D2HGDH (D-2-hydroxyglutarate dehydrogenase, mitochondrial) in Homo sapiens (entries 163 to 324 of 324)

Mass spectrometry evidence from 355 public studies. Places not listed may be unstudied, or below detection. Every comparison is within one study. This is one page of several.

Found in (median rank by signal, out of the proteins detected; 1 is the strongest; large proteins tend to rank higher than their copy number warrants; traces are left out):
- glioblastoma cells | no. 4500 of 7200 (3 studies, 3700 to 6100)
- lung adenocarcinoma cells | no. 4400 of 7100 (2 studies, 3700 to 5200)
- T-REx-293 cells | no. 5000 of 8900 (1 study)
- OVCAR-3 cells | no. 4900 of 8700 (2 studies, 4200 to 5600)
- cancer-associated fibroblasts | no. 4400 of 6700 (2 studies)
- pancreatic islets | no. 4500 of 6900 (1 study)
- MD55A3 cells | no. 4700 of 7700 (1 study)
- fibroblasts | no. 4500 of 7200 (2 studies, 4400 to 4600)
- SW620 cells | no. 4800 of 7900 (1 study)
- H460 cells | no. 4300 of 6500 (1 study)
- esophagus | no. 4200 of 6000 (1 study)
- A549 cells | no. 4800 of 8000 (8 studies, middle half 4700 to 5300)
- PC-3 cells | no. 4700 of 7500 (4 studies, 3900 to 5300)
- pancreatic neuroendocrine neoplasm | no. 4500 of 7000 (1 study)
- exocrine pancreas | no. 4400 of 6700 (1 study)
- NCI-H929 cells | no. 5000 of 8500 (1 study)
- SW480 cells | no. 4800 of 7900 (5 studies, 2500 to 5500)
- T24 cells | no. 4800 of 7700 (2 studies, 3400 to 6100)
- cancer cell lines | no. 4400 of 6600 (1 study)
- MDA-MB-468 cells | no. 5600 of 11000 (1 study)
- MCF10A cells | no. 4700 of 7400 (3 studies, 4200 to 4900)
- IMR-90 cells | no. 4700 of 7500 (1 study)
- ovarian tumor | no. 4600 of 6800 (2 studies, 4100 to 5000)
- retinal pigment epithelium | no. 4700 of 7100 (1 study)
- LS180 cells | no. 5800 of 11000 (1 study)
- A-498 cells | no. 4800 of 7400 (1 study)
- ARPE-19 cells | no. 5100 of 8300 (1 study)
- mobilized peripheral blood CD34+ cells | no. 5100 of 8300 (1 study)
- SK-MEL-28 cells | no. 5900 of 11000 (1 study)
- HAP1 cells | no. 5100 of 7900 (4 studies, 4600 to 6000)
- renal proximal tubular epithelial cells | no. 5000 of 7500 (1 study)
- JJN-3 cells | no. 5300 of 8400 (1 study)
- TT cells | no. 5200 of 8100 (1 study)
- giant cell tumor of bone cells | no. 4800 of 7000 (1 study)
- renal proximal tubular epithelial cells (Homo sapiens with BK polyomavirus) | no. 5000 of 7500 (1 study)
- liver metastasis | no. 4800 of 7000 (1 study)
- COR-L24 cells | no. 5400 of 8500 (1 study)
- embryoid bodies | no. 5700 of 9500 (1 study)
- HaCaT cells | no. 5500 of 9000 (2 studies, 5200 to 5800)
- 293T cells | no. 5100 of 7600 (1 study)
- Huh7 cells | no. 5100 of 7600 (3 studies, 4200 to 6500)
- cholangiocytes | no. 5100 of 7500 (1 study)
- SH-SY5Y cells | no. 5700 of 9400 (5 studies, 5100 to 6100)
- endothelial colony forming cells | no. 5400 of 8300 (1 study)
- 293T cells (Homo sapiens with Severe acute respiratory syndrome coronavirus 2) | no. 5100 of 7600 (1 study)
- hESC-derived organoids | no. 5000 of 7200 (1 study)
- valve interstitial cells | no. 5100 of 7600 (1 study)
- Huh7 cells (Homo sapiens with Severe acute respiratory syndrome coronavirus 2) | no. 5200 of 7600 (1 study)
- MCF7 and T47D cells | no. 5100 of 7400 (1 study)
- HUVEC | no. 5700 of 8900 (2 studies, 5500 to 5900)
- MDA-MB-231 cells | no. 5800 of 9400 (1 study)
- OCI-Ly1 cells | no. 5400 of 7900 (1 study)
- HMy2.C1R cells | no. 5300 of 7700 (1 study)
- SK-N-BE(2) cells | no. 5300 of 7600 (1 study)
- 1321N1 cells | no. 6300 of 11000 (1 study)
- iPSC-derived dopaminergic neurons | no. 5700 of 8800 (1 study)
- lung | no. 6100 of 9800 (2 studies, 4600 to 7500)
- LP-1 cells | no. 5600 of 8100 (1 study)
- MAST109 cells | no. 5800 of 8700 (1 study)
- liver endothelial cells | no. 5700 of 8400 (1 study)
- aortic endothelial cells | no. 5800 of 8600 (1 study)
- induced pluripotent stem cells | no. 6200 of 9600 (1 study)
- cardiac endothelial cells | no. 5800 of 8400 (1 study)
- KCNR cells | no. 6000 of 8700 (1 study)
- PSN1 cells | no. 6200 of 8900 (1 study)
- head and neck squamous cell carcinoma tumor | no. 6400 of 9200 (1 study)
- SNU-C5 cells (Homo sapiens with Escherichia coli) | no. 6400 of 9100 (1 study)

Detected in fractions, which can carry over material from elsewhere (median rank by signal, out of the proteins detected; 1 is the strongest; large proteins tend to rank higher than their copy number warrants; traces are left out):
- K562 cells, mitochondria | no. 860 of 3100 (1 study)

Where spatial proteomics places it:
- mitochondrion | U2OS cells, NCI-H1975 cells, NCI-H2009 cells, Flp-In 293 cells, MRC-5 cells, HFFF2 cells, fibroblasts, liver, HEK293 cells, SGBS adipocytes, iNeurons, A549 cells

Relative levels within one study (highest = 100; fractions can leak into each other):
- biliary tract cancer cell lines 100, prostate cancer cell lines 48, soft tissue cancer cell lines 42, pancreas cancer cell lines 30, down to thyroid cancer cells 17
- MCF7 cells 100, LCC2 cells 86, HCC1569 cells 70, HCC1937 cells 36, down to BT-549 cells 26
- MCF7 cells 100, HCC38 cells 60, CAL-51 cells 40, HCC1419 cells 38, down to MDA-MB-157 cells 18
- MDA-MB-453 cells 100, SUM185PE cells 51, HCC1937 cells 32, MDA-MB-468 cells 29, down to BT-549 cells 18
- hepatocytes 100, hepatic stellate cells 10, Kupffer cells 6
- SK-MEL-3 cells 100, SH-4 cells 71, SK-MEL-1 cells 24, A375 cells 24, down to G-361 cells 14
- MN-60 cells 100, MHH-CALL-2 cells 92, COG-LL-356h cells 78, RCH-ACV cells 72, down to TALL-104 cells 29
- HepG2 cells 100, HuH-6 cells 52, Hep3B cells 23, SNU-182 cells 17, down to PLC/PRF/5 cells 4
- MCF7 cells 100, SK-MEL-2 cells 36, Jurkat cells 24, K562 cells 22, down to NCI-H1975 cells 12
- HepG2 cells 100, Huh-6 cells 53, Hep3B cells 23, SNU-182 cells 17, down to PH5CH-LTm cells 1
- fractions of MDA-MB-231 cells: large extracellular vesicles 100, small extracellular vesicles 96, motile vesicles 80, blebbisomes 38

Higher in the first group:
- 22Rv1 prostate cancer cells vs benign RWPE-1 cells, both in MEM, in human 22Rv1 prostate cancer cells vs human RWPE-1 benign prostate epithelial cells: 3.5× (n=3)
- osteogenic induction for 14 days vs growth medium (day 0), mock control cells, in human ASC/TERT1 adipose-derived mesenchymal stem cells carrying an empty vector: 1.6× (n=3)
- EBV infection (4 days) vs uninfected, in primary B cells isolated from human peripheral blood and cultured: 1.4× (n=3)
- EBV infection (7 days) vs uninfected, in primary B cells isolated from human peripheral blood and cultured: 1.4× (n=3)
- EBV infection (14 days) vs uninfected, in primary B cells isolated from human peripheral blood and cultured: 1.4× (n=3)
- EBV infection (28 days) vs uninfected, in primary B cells isolated from human peripheral blood and cultured: 1.7× (n=3)
- cortical organoids (IDMA medium) vs undifferentiated iPSCs, in 10-week cortical organoids differentiated from human induced pluripotent stem cells vs human induced pluripotent stem cells (UCLiOO017-A-1 line): 7.1× (n=3)
- cortical organoids (BrainPhys medium) vs undifferentiated iPSCs, in 10-week cortical organoids differentiated from human induced pluripotent stem cells vs human induced pluripotent stem cells (UCLiOO017-A-1 line): 4.9× (n=3)
- 14 days of differentiation (PBS) vs undifferentiated, in human neural stem cells differentiated in culture for 14 days vs human neural stem cells in culture: 1.5× (n=3)
- 30 days of differentiation vs undifferentiated stem cells, in human neocortex-derived neuroepithelial stem cell cultures: 9.4× (n=3)
- 60 days of differentiation vs undifferentiated stem cells, in human neocortex-derived neuroepithelial stem cell cultures: 12× (n=3)
- 90 days of differentiation vs undifferentiated stem cells, in human neocortex-derived neuroepithelial stem cell cultures: 14× (n=3)
- 120 days of differentiation vs undifferentiated stem cells, in human neocortex-derived neuroepithelial stem cell cultures: 6.8× (n=2)
- rosiglitazone vs solvent control, in adipocytes differentiated in culture from stromal vascular fraction cells of human subcutaneous adipose tissue: 7.7× (n=7)
- HSV-1 infection 48 h vs 0 h, in human gingival fibroblasts cultured in vitro: 1.6× (n=3)
- HSV-1 infection 72 h vs 0 h, in human gingival fibroblasts cultured in vitro: 1.5× (n=3)
- gefitinib-resistant HCC827/GR vs parental HCC827, in human HCC827 lung adenocarcinoma cells: 3.4× (n=3)
- AOX expression in COX6B1 knockout vs COX6B1 knockout, in human HEK293 cells: 1.5× (n=3)
- cPDS vs untreated, in human HEK293T cells: 2.1× (n=5)
- narciclasine (24 h) vs DMSO, in human HMC3 microglial cells: 1.5× (n=3)
- Torin2 (24 h) vs DMSO, in human HMC3 microglial cells: 1.6× (n=3)
- 10 µM DUBTAC A1 (48 h) vs DMSO, in human Huh7 cells: 1.9× (n=3)
- induced hepatocytes vs iPSCs, both control, in induced hepatocytes differentiated from human iPSCs in culture vs human induced pluripotent stem cells: 2.1× (n=5)
- day 10 of neuronal differentiation vs undifferentiated iPSCs, in human KOLF2.1J iPSCs differentiated into neurons in culture: 2× (n=5)
- day 14 of neuronal differentiation vs undifferentiated iPSCs, in human KOLF2.1J iPSCs differentiated into neurons in culture: 2.5× (n=5)
- day 21 of neuronal differentiation vs undifferentiated iPSCs, in human KOLF2.1J iPSCs differentiated into neurons in culture: 3× (n=5)
- day 28 of neuronal differentiation vs undifferentiated iPSCs, in human KOLF2.1J iPSCs differentiated into neurons in culture: 3.5× (n=5)
- day 7 of differentiation vs day 0 iPSCs, in human Ff-I01 iPSCs differentiated into hepatocyte-like cells in 2D culture: 1.5× (n=3)
- day 11 of differentiation vs day 0 iPSCs, in human Ff-I01 iPSCs differentiated into hepatocyte-like cells in 2D culture: 1.6× (n=3)
- day 13 of differentiation vs day 0 iPSCs, in human Ff-I01 iPSCs differentiated into hepatocyte-like cells in 2D culture: 2.3× (n=3)
- day 17 of differentiation vs day 0 iPSCs, in human Ff-I01 iPSCs differentiated into hepatocyte-like cells in 2D culture: 6.5× (n=2)
- day 21 of differentiation vs day 0 iPSCs, in human Ff-I01 iPSCs differentiated into hepatocyte-like cells in 2D culture: 5.6× (n=3)
- LIN28A overexpression vs empty vector, in human K562 cells stably transduced with a lentiviral vector: 1.4× (n=3)
- LNCaP prostate cancer cells vs benign RWPE-1 cells, both in MEM, in human LNCaP prostate cancer cells vs human RWPE-1 benign prostate epithelial cells: 2.6× (n=3)
- co-culture with neural progenitor cells vs spheroids alone, in human MCF-7 breast cancer cells FACS-sorted from 3D spheroids: 1.8× (n=4)
- tamoxifen-resistant (TAMR) vs parental, both serum-starved and unstimulated, in human MCF7 breast cancer cells: 1.6× (n=3)
- palbociclib (7 days) vs DMSO, in serum-containing medium, in human MDA-MB-231 breast cancer cells: 2.2× (n=2)
- palbociclib (7 days) vs DMSO, serum-free medium for the last 24 h, in human MDA-MB-231 breast cancer cells: 2.3× (n=3)
- ALKAL2 with lorlatinib vs ALKAL2 alone, 24 h, in human NB1 neuroblastoma cells: 1.4× (n=2)
- wheldone (1 µM, 24 h) vs DMSO, in human OV81.2 ovarian cancer cells: 1.6× (n=3)
- PRLX-93936 (500 nM, 10 h) vs DMSO, in human PANC-1 pancreatic cancer cells: 1.6× (n=3)
- RMC-7977 (168 h) vs DMSO, in human PANC-1 pancreatic cancer cells: 2.2× (n=3)
- sotorasib (3 days) vs DMSO, in human pancreatic ductal adenocarcinoma cells: 1.8× (n=3)
- day 59 duct-like organoids vs day 13 pancreatic progenitors, in pancreatic cells differentiated in vitro from human embryonic stem cell line HUES8: 1.6× (n=3)
- PC3 prostate cancer cells vs benign RWPE-1 cells, both in MEM, in human PC3 prostate cancer cells vs human RWPE-1 benign prostate epithelial cells: 2.6× (n=3)
- day 8 vs day 0 of neuronal induction, 2D culture, in human ReNcell neural stem cells differentiated into neurons: 1.6× (n=2)
- day 18 vs day 0 of neuronal induction, 2D culture, in human ReNcell neural stem cells differentiated into neurons: 1.8× (n=2)
- day 8 vs day 0 of neuronal induction, 3D culture, in human ReNcell neural stem cells differentiated into neurons: 1.5× (n=2)
- retinoic acid in 10% FBS for 6 days vs undifferentiated, in human SH-SY5Y neuroblastoma cells: 2.3× (n=3)
- retinoic acid then retinoic acid plus TPA in 10% FBS for 6 days vs undifferentiated, in human SH-SY5Y neuroblastoma cells: 2.2× (n=3)
- SW620 vs SW480 cells, in human SW620 colorectal adenocarcinoma cells vs human SW480 colorectal adenocarcinoma cells: 1.4× (n=3)

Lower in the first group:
- PeS-9 (4 µM, 48 h) vs DMSO vehicle, in human 22Rv1 prostate cancer cells: 2.6× (n=3)
- CR-1-31-B (10 nM, 36 h) vs DMSO, in human A375 melanoma cells: 1.5× (n=4)
- BRAF-inhibitor-resistant A375R vs parental A375, both DMSO-treated, in BRAF-inhibitor-resistant human A375R melanoma cells selected with PLX4032 vs human A375 melanoma cells: 2.4× (n=4)
- TGS1 knockdown vs control shRNA, in human acute myeloid leukaemia cells: 1.6× (n=3)
- triple-negative breast tumor vs matched adjacent non-tumor tissue, in surgically resected breast tissue from patients with triple-negative breast cancer: 2× (n=9)
- 3D culture vs 2D culture, in human C3A hepatocellular carcinoma cells: 1.9× (n=3)
- colorectal cancer vs adenoma, in colorectal carcinoma tissue vs colorectal adenoma tissue: 1.6× (n=30)
- COX6B1 knockout vs wild type, in human HEK293 cells: 1.5× (n=3)
- ATP5F1B knockout vs wild type, in human HEK293 cells: 2.1× (n=3)
- doxycycline-induced SPG7 E409Q vs uninduced (DMSO), in human HEK cells with inducible His-tagged SPG7: 1.5× (n=5)
- simvastatin (25 µM, 48 h) vs vehicle control, in human HepG2 cells: quantified only in control (n=3, technical repeats)
- day 1 vs day 0 of neuronal differentiation, in H9 human embryonic stem cells differentiating into induced neurons by NGN2 induction: 1.4× (n=2)
- day 2 vs day 0 of neuronal differentiation, in H9 human embryonic stem cells differentiating into induced neurons by NGN2 induction: 1.3× (n=2)
- Crohn's disease vs healthy control, in intestinal biopsies (ileum or colon) from newly diagnosed, treatment-naive patients and healthy controls: 2× (n=67)
- passage 0 vs day 17 of differentiation, in human induced pluripotent stem cells differentiated into keratinocytes in culture: 1.7× (n=5)
- day 3 of neuronal differentiation vs undifferentiated iPSCs, in human KOLF2.1J iPSCs differentiated into neurons in culture: 2.8× (n=5)
- hepatocellular carcinoma tumor vs adjacent non-tumor tissue, in liver tissue from patients with hepatocellular carcinoma: 2.8× (n=124)
- lymphocyte-rich hepatocellular carcinoma vs adjacent normal tissue, in formalin-fixed paraffin-embedded liver tissue from patients with hepatocellular carcinoma: 2.3× (n=13)
- severe alcohol-related hepatitis vs healthy liver, in RIPA-soluble protein fraction of human liver tissue: 1.7× (n=11)
- FGF2 (24 h) vs control, in human MCF-7 breast cancer cells: 1.7× (n=3)
- hypoxia (1% O2) vs normoxia, in mitochondria isolated from human MCF-7 cells: 3.2×
- JWJ-01-306 (5 days) vs DMSO, in human pancreatic ductal adenocarcinoma cells: 1.6× (n=3)
- 5 uM brequinar (7 days) vs DMSO, in human PaTu-8902 pancreatic cancer cells: 1.6× (n=3)
- reconditioning with whole blood vs decellularized, in tissue-engineered human veins: 1.7× (n=15)

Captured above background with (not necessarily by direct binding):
- MTS-APEX2 labelling pull-down vs negative control, in streptavidin pull-downs of biotin-labelled proteins from human HEK293 cells expressing mitochondrial matrix-targeted APEX2: 18× (n=3)

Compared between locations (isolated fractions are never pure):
- density fraction 8 vs fraction 1, in extracellular vesicles isolated by density gradient from postmortem brain tissue of individuals with Alzheimer's disease: 9.4× higher (n=5)
- membrane/organelle fraction vs cytosol, resting cells, in Homo sapiens CD4+ T cells: 3.8× higher (n=3)
- isolated cerebral vessels vs bulk cortical tissue, in cortical brain tissue of healthy adult humans: 2.6× lower (n=4)
- microsomes vs cell lysate, in human HEK293T cells expressing cleavable epitope-tagged SEC61b: 1.4× lower (n=3)
- hepatic stellate cells vs hepatocytes, in Homo sapiens: 9.7× lower (n=3)
- HepG2 cells vs PH5CH hepatocytes, in Homo sapiens: 12× higher (n=3)